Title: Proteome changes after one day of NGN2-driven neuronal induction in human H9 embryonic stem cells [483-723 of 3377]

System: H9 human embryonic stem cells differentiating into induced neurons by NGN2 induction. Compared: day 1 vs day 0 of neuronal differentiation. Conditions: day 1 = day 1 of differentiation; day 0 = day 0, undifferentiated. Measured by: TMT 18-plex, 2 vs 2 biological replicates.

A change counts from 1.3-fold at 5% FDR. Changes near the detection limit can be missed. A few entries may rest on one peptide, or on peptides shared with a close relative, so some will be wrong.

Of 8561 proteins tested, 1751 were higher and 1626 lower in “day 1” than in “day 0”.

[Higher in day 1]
gene,protein,fold change,q
LIG4,DNA ligase 4,2.8-fold,3e-06
SESN3,Sestrin-3,2.8-fold,2e-05
TANC2,Protein TANC2,2.8-fold,4e-06
BRSK1,Serine/threonine-protein kinase BRSK1,2.8-fold,1e-05
KCTD8,BTB/POZ domain-containing protein KCTD8,2.7-fold,2e-05
GPC1,Glypican-1,2.7-fold,1e-05
CRACD,Capping protein-inhibiting regulator of actin dynamics,2.7-fold,2e-05
CSGALNACT2,Chondroitin sulfate N-acetylgalactosaminyltransferase 2,2.7-fold,2e-05
LIMCH1,LIM and calponin homology domains-containing protein 1,2.7-fold,3e-05
NDFIP1,NEDD4 family-interacting protein 1,2.7-fold,6e-06
IFI30,Gamma-interferon-inducible lysosomal thiol reductase,2.7-fold,9e-06
SCD,Stearoyl-CoA desaturase,2.7-fold,9e-05
CDCP1,CUB domain-containing protein 1,2.7-fold,2e-06
TMEM63C,Osmosensitive cation channel TMEM63C,2.7-fold,0.0001
SLC25A20,Mitochondrial carnitine/acylcarnitine carrier protein,2.7-fold,4e-06
MCRIP1,Mapk-regulated corepressor-interacting protein 1,2.7-fold,3e-06
CPM,Carboxypeptidase M,2.7-fold,8e-05
CADM3,Cell adhesion molecule 3,2.7-fold,0.0004
TMEM200A,Transmembrane protein 200A,2.7-fold,1e-05
LYST,Lysosomal-trafficking regulator,2.7-fold,3e-05
C9orf40,Uncharacterized protein C9orf40,2.7-fold,5e-06
RAB8B,Ras-related protein Rab-8B,2.7-fold,3e-06
PON2,Serum paraoxonase/arylesterase 2,2.7-fold,7e-06
SHF,SH2 domain-containing adapter protein F,2.7-fold,2e-05
TP53I13,Tumor protein p53-inducible protein 13,2.7-fold,6e-05
AFAP1,Actin filament-associated protein 1,2.7-fold,3e-06
SUSD5,Sushi domain-containing protein 5,2.7-fold,1e-05
ELAVL3,ELAV-like protein 3,2.7-fold,3e-05
WDTC1,WD and tetratricopeptide repeats protein 1,2.7-fold,8e-05
ACTB,"Isoform of P60709, Actin, cytoplasmic 1",2.6-fold,1e-06
MCFD2,Multiple coagulation factor deficiency protein 2,2.6-fold,5e-05
PRKCE,Protein kinase C epsilon type,2.6-fold,5e-05
ACTN1,Alpha-actinin-1,2.6-fold,3e-06
ANO6,Anoctamin-6,2.6-fold,3e-06
FGD4,"FYVE, RhoGEF and PH domain-containing protein 4",2.6-fold,3e-06
COX6A1,"Cytochrome c oxidase subunit 6A1, mitochondrial",2.6-fold,0.0004
SCMH1,Polycomb protein SCMH1,2.6-fold,0.0002
EYA2,Protein phosphatase EYA2,2.6-fold,3e-05
AGA,N(4)-(beta-N-acetylglucosaminyl)-L-asparaginase,2.6-fold,2e-05
ATP6V1G2,V-type proton ATPase subunit G 2,2.6-fold,0.0001
UFC1,Ubiquitin-fold modifier-conjugating enzyme 1,2.6-fold,5e-05
EPB41L5,Band 4.1-like protein 5,2.6-fold,9e-06
PCTP,Phosphatidylcholine transfer protein,2.6-fold,2e-05
P4HA2,Prolyl 4-hydroxylase subunit alpha-2,2.6-fold,7e-06
EYA4,Protein phosphatase EYA4,2.6-fold,6e-05
ALPP,"Alkaline phosphatase, placental type",2.5-fold,0.0002
SMPD1,Sphingomyelin phosphodiesterase,2.5-fold,1e-05
ME1,NADP-dependent malic enzyme,2.5-fold,1e-05
LRCH2,Leucine-rich repeat and calponin homology domain-containing protein 2,2.5-fold,7e-06
OCC1,Overexpressed in colon carcinoma 1 protein,2.5-fold,0.0001
KDELR1,ER lumen protein-retaining receptor 1,2.5-fold,1e-05
PDLIM3,PDZ and LIM domain protein 3,2.5-fold,0.02
CYP51A1,Lanosterol 14-alpha demethylase,2.5-fold,4e-06
MT-ND1,NADH-ubiquinone oxidoreductase chain 1,2.5-fold,2e-05
FOXP2,Forkhead box protein P2,2.5-fold,3e-05
NIN,Ninein,2.5-fold,3e-05
ADGRL3,Adhesion G protein-coupled receptor L3,2.5-fold,2e-05
SEC11C,Signal peptidase complex catalytic subunit SEC11C,2.5-fold,5e-05
SLC25A39,Mitochondrial glutathione transporter SLC25A39,2.5-fold,0.0001
KCNB2,Potassium voltage-gated channel subfamily B member 2,2.5-fold,2e-05
SLC1A4,Neutral amino acid transporter A,2.5-fold,6e-05
PRTG,Protogenin,2.5-fold,1e-05
HLA-DMA,"HLA class II histocompatibility antigen, DM alpha chain",2.5-fold,4e-06
ARHGAP6,Rho GTPase-activating protein 6,2.5-fold,5e-05
FUCA1,Tissue alpha-L-fucosidase,2.5-fold,4e-06
PNPO,Pyridoxine-5'-phosphate oxidase,2.5-fold,3e-05
FRS2,Fibroblast growth factor receptor substrate 2,2.4-fold,8e-05
AIF1L,Allograft inflammatory factor 1-like,2.4-fold,9e-06
CCDC18,Coiled-coil domain-containing protein 18,2.4-fold,0.0003
LAMTOR5,Ragulator complex protein LAMTOR5,2.4-fold,0.0003
ZDHHC3,Palmitoyltransferase ZDHHC3,2.4-fold,5e-05
TTC7B,Tetratricopeptide repeat protein 7B,2.4-fold,3e-06
FAM200B,Protein FAM200B,2.4-fold,2e-05
LARP7,La-related protein 7,2.4-fold,2e-06
TBC1D2B,TBC1 domain family member 2B,2.4-fold,7e-06
DOCK8,Dedicator of cytokinesis protein 8,2.4-fold,2e-05
FMO4,Dimethylaniline monooxygenase [N-oxide-forming] 4,2.4-fold,0.0006
DAB2,Disabled homolog 2,2.4-fold,6e-06
CTNS,Cystinosin,2.4-fold,5e-05
SETBP1,SET-binding protein,2.4-fold,8e-05
TGIF2,Homeobox protein TGIF2,2.4-fold,0.0006
DAPK2,Death-associated protein kinase 2,2.4-fold,5e-05
SORBS1,Sorbin and SH3 domain-containing protein 1,2.4-fold,2e-06
EHHADH,Peroxisomal bifunctional enzyme,2.4-fold,3e-06
PPP2R5B,Serine/threonine-protein phosphatase 2A 56 kDa regulatory subunit beta isoform,2.4-fold,7e-05
TMEM132A,Transmembrane protein 132A,2.4-fold,4e-06
FAM171A1,Protein FAM171A1,2.4-fold,4e-06
KLC3,Kinesin light chain 3,2.4-fold,3e-06
TPPP3,Tubulin polymerization-promoting protein family member 3,2.4-fold,0.002
TOGARAM1,TOG array regulator of axonemal microtubules protein 1,2.4-fold,2e-05
PLOD2,"Procollagen-lysine,2-oxoglutarate 5-dioxygenase 2",2.4-fold,6e-06
SLITRK5,SLIT and NTRK-like protein 5,2.4-fold,4e-05
RIOK3,Serine/threonine-protein kinase RIO3,2.4-fold,3e-06
GPR50,Melatonin-related receptor,2.4-fold,0.0001
TGM2,Protein-glutamine gamma-glutamyltransferase 2,2.4-fold,5e-06
FBXO10,F-box only protein 10,2.4-fold,6e-06
ARSD,Arylsulfatase D,2.3-fold,0.0002
ALG10B,"Dol-P-Glc:Glc(2)Man(9)GlcNAc(2)-PP-Dol alpha-1,2-glucosyltransferase",2.3-fold,5e-05
CEP126,Centrosomal protein of 126 kDa,2.3-fold,0.0002
CMTM6,CKLF-like MARVEL transmembrane domain-containing protein 6,2.3-fold,2e-05
PRDX4,Peroxiredoxin-4,2.3-fold,3e-06
NIPA2,Magnesium transporter NIPA2,2.3-fold,0.0004
MAN2A2,Alpha-mannosidase 2x,2.3-fold,0.0003
SLC66A2,Solute carrier family 66 member 2,2.3-fold,2e-05
FAM13A,Protein FAM13A,2.3-fold,2e-05
CCNDBP1,Cyclin-D1-binding protein 1,2.3-fold,2e-05
PBK,Lymphokine-activated killer T-cell-originated protein kinase,2.3-fold,1e-05
NFKB1,Nuclear factor NF-kappa-B p105 subunit,2.3-fold,3e-06
KCTD12,BTB/POZ domain-containing protein KCTD12,2.3-fold,6e-06
E2F7,Transcription factor E2F7,2.3-fold,0.0003
TMEM169,Transmembrane protein 169,2.3-fold,0.0009
CFL2,Cofilin-2,2.3-fold,1e-05
RAB11FIP1,Rab11 family-interacting protein 1,2.3-fold,3e-06
PTPRE,Receptor-type tyrosine-protein phosphatase epsilon,2.3-fold,0.0009
ABAT,"4-aminobutyrate aminotransferase, mitochondrial",2.3-fold,7e-06
MELTF,Melanotransferrin,2.3-fold,0.0002
ITM2B,Integral membrane protein 2B,2.3-fold,9e-05
RNFT1,E3 ubiquitin-protein ligase RNFT1,2.3-fold,0.0008
ELF1,ETS-related transcription factor Elf-1,2.3-fold,0.0003
PLEKHG5,Pleckstrin homology domain-containing family G member 5,2.3-fold,1e-05

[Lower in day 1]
gene,protein name,fold change,q
SARG,Specifically androgen-regulated gene protein,2.1-fold,2e-05
KHDRBS1,"KH domain-containing, RNA-binding, signal transduction-associated protein 1",2.1-fold,4e-06
UBN2,Ubinuclein-2,2.1-fold,0.0007
HSD11B2,11-beta-hydroxysteroid dehydrogenase type 2,2.1-fold,9e-06
NOP56,Nucleolar protein 56,2.1-fold,0.0001
PPM1H,Protein phosphatase 1H,2.1-fold,6e-06
IRF2,Interferon regulatory factor 2,2.1-fold,0.0005
PRPF40A,Pre-mRNA-processing factor 40 homolog A,2.1-fold,0.0004
RNF138,E3 ubiquitin-protein ligase RNF138,2.1-fold,5e-06
NHERF2,Na(+)/H(+) exchange regulatory cofactor NHE-RF2,2.1-fold,0.0007
ATCAY,Caytaxin,2.1-fold,5e-05
ST8SIA3,"Alpha-N-acetylneuraminate alpha-2,8-sialyltransferase ST8SIA3",2.1-fold,1e-05
UTP20,Small subunit processome component 20 homolog,2.1-fold,5e-05
TRERF1,Transcriptional-regulating factor 1,2.1-fold,1e-05
PHF6,PHD finger protein 6,2.1-fold,0.0007
CENPH,Centromere protein H,2.1-fold,4e-06
NOP2,28S rRNA (cytosine(4447)-C(5))-methyltransferase,2.1-fold,8e-06
ESPL1,Separin,2.1-fold,0.0001
ZNF195,Zinc finger protein 195,2.1-fold,1e-05
RIOK1,Serine/threonine-protein kinase RIO1,2.1-fold,0.0005
SPOUT1,28S rRNA (uridine-N(3))-methyltransferase,2.1-fold,6e-05
RRP7A,Ribosomal RNA-processing protein 7 homolog A,2.1-fold,8e-05
REM2,GTP-binding protein REM 2,2.1-fold,0.008
SRSF11,Serine/arginine-rich splicing factor 11,2.1-fold,0.0003
IDO1,"Indoleamine 2,3-dioxygenase 1",2-fold,3e-05
IFITM3,Interferon-induced transmembrane protein 3,2-fold,2e-05
TERF1,Telomeric repeat-binding factor 1,2-fold,0.0002
HEATR1,HEAT repeat-containing protein 1,2-fold,2e-05
ETV6,Transcription factor ETV6,2-fold,4e-06
HDAC7,Histone deacetylase 7,2-fold,4e-06
APOL2,Apolipoprotein L2,2-fold,0.0009
PUF60,Poly(U)-binding-splicing factor PUF60,2-fold,1e-05
AP3M2,AP-3 complex subunit mu-2,2-fold,0.02
SLC3A2,Amino acid transporter heavy chain SLC3A2,2-fold,0.02
TPM3,Tropomyosin alpha-3 chain,2-fold,0.003
PAK1IP1,p21-activated protein kinase-interacting protein 1,2-fold,9e-05
CEBPZ,CCAAT/enhancer-binding protein zeta,2-fold,0.0001
SFSWAP,"Splicing factor, suppressor of white-apricot homolog",2-fold,0.0003
GAR1,H/ACA ribonucleoprotein complex subunit 1,2-fold,8e-05
ZNF217,Zinc finger protein 217,2-fold,3e-05
DDX23,Probable ATP-dependent RNA helicase DDX23,2-fold,0.001
BBS4,BBSome complex member BBS4,2-fold,5e-05
U2SURP,U2 snRNP-associated SURP motif-containing protein,2-fold,9e-05
ARHGAP19,Rho GTPase-activating protein 19,2-fold,3e-05
EPPK1,Epiplakin,2-fold,5e-06
MAGI2,"Membrane-associated guanylate kinase, WW and PDZ domain-containing protein 2",2-fold,1e-05
TNFAIP2,Tumor necrosis factor alpha-induced protein 2,2-fold,6e-05
NUP35,Nucleoporin NUP35,2-fold,7e-06
UTP15,U3 small nucleolar RNA-associated protein 15 homolog,2-fold,0.0001
SEMA4D,Semaphorin-4D,2-fold,2e-05
EIF4E1B,Eukaryotic translation initiation factor 4E type 1B,2-fold,0.0001
GOLM1,Golgi membrane protein 1,2-fold,1e-05
GABRA3,Gamma-aminobutyric acid receptor subunit alpha-3,2-fold,0.0003
TCF7L1,Transcription factor 7-like 1,2-fold,4e-05
INA,Alpha-internexin,2-fold,0.004
CNKSR2,Connector enhancer of kinase suppressor of ras 2,2-fold,0.0002
PDCD11,Protein RRP5 homolog,2-fold,4e-05
PARP8,Protein mono-ADP-ribosyltransferase PARP8,2-fold,5e-05
H1-5,Histone H1.5,2-fold,0.003
CHEK1,Serine/threonine-protein kinase Chk1,2-fold,5e-05
JPH1,Junctophilin-1,2-fold,0.0002
ESRP1,Epithelial splicing regulatory protein 1,2-fold,5e-06
TFRC,Transferrin receptor protein 1,2-fold,5e-06
ZNF121,Zinc finger protein 121,2-fold,7e-06
PLEKHH3,Pleckstrin homology domain-containing family H member 3,2-fold,0.0003
CEP89,Centrosomal protein of 89 kDa,2-fold,0.0004
TRIM25,E3 ubiquitin/ISG15 ligase TRIM25,2-fold,3e-05
ZBTB3,Zinc finger and BTB domain-containing protein 3,2-fold,0.0005
POLR1E,DNA-directed RNA polymerase I subunit RPA49,2-fold,0.0002
SULT4A1,Sulfotransferase 4A1,2-fold,0.006
ENPP1,Ectonucleotide pyrophosphatase/phosphodiesterase family member 1,2-fold,5e-06
RNPS1,RNA-binding protein with serine-rich domain 1,2-fold,0.0008
HPDL,4-hydroxyphenylpyruvate dioxygenase-like protein,2-fold,7e-05
ZMYND8,MYND-type zinc finger-containing chromatin reader ZMYND8,2-fold,2e-05
SNU13,NHP2-like protein 1,2-fold,0.0001
ZNF836,Zinc finger protein 836,2-fold,0.0004
TMT1A,Thiol S-methyltransferase TMT1A,2-fold,2e-05
RALA,Ras-related protein Ral-A,2-fold,7e-05
SSRP1,FACT complex subunit SSRP1,2-fold,0.002
POLR1A,DNA-directed RNA polymerase I subunit RPA1,2-fold,3e-05
MIDEAS,Mitotic deacetylase-associated SANT domain protein,2-fold,0.001
CCDC141,Coiled-coil domain-containing protein 141,2-fold,0.0001
FAM98A,Protein FAM98A,1.9-fold,7e-05
PLAAT3,Phospholipase A and acyltransferase 3,1.9-fold,9e-05
VSNL1,Visinin-like protein 1,1.9-fold,1e-05
EPB41L4B,Band 4.1-like protein 4B,1.9-fold,6e-05
SPATS2L,SPATS2-like protein,1.9-fold,6e-06
PNN,Pinin,1.9-fold,0.0002
CPNE9,Copine-9,1.9-fold,0.0002
ARHGEF40,Rho guanine nucleotide exchange factor 40,1.9-fold,2e-05
H1-3,Histone H1.3,1.9-fold,0.004
ZNRD2,Protein ZNRD2,1.9-fold,0.0001
DDX47,Probable ATP-dependent RNA helicase DDX47,1.9-fold,0.0001
LRFN4,Leucine-rich repeat and fibronectin type-III domain-containing protein 4,1.9-fold,7e-05
PRKCH,Protein kinase C eta type,1.9-fold,0.0003
COL12A1,Collagen alpha-1(XII) chain,1.9-fold,0.0002
ABT1,Activator of basal transcription 1,1.9-fold,0.001
MNS1,Meiosis-specific nuclear structural protein 1,1.9-fold,0.0007
RIN1,Ras and Rab interactor 1,1.9-fold,0.0002
ITPK1,Inositol-tetrakisphosphate 1-kinase,1.9-fold,9e-06
PPAN,Suppressor of SWI4 1 homolog,1.9-fold,0.002
RAP1GAP2,Rap1 GTPase-activating protein 2,1.9-fold,7e-06
RIOX2,Ribosomal oxygenase 2,1.9-fold,5e-05
CNTNAP2,Contactin-associated protein-like 2,1.9-fold,0.0002
THBS1,Thrombospondin-1,1.9-fold,7e-06
SLC19A2,Thiamine transporter 1,1.9-fold,0.0004
CYB561,Transmembrane ascorbate-dependent reductase CYB561,1.9-fold,3e-05
MACIR,Macrophage immunometabolism regulator,1.9-fold,0.0007
CCDC88C,Protein Daple,1.9-fold,5e-05
TRIM24,Transcription intermediary factor 1-alpha,1.9-fold,2e-05
AP3B1,AP-3 complex subunit beta-1,1.9-fold,0.0002
ADGRB1,Adhesion G protein-coupled receptor B1,1.9-fold,0.0001
DCLK1,Serine/threonine-protein kinase DCLK1,1.9-fold,9e-06
SRPK1,SRSF protein kinase 1,1.9-fold,0.0004
DDX41,Probable ATP-dependent RNA helicase DDX41,1.9-fold,0.0001
MED11,Mediator of RNA polymerase II transcription subunit 11,1.9-fold,0.0006
DTNA,Dystrobrevin alpha,1.9-fold,8e-05
PLCB3,"1-phosphatidylinositol 4,5-bisphosphate phosphodiesterase beta-3",1.9-fold,0.0001
NDUFB1,NADH dehydrogenase [ubiquinone] 1 beta subcomplex subunit 1,1.9-fold,0.0007
FAM117B,Protein FAM117B,1.9-fold,5e-05
HERC3,Probable E3 ubiquitin-protein ligase HERC3,1.9-fold,0.0005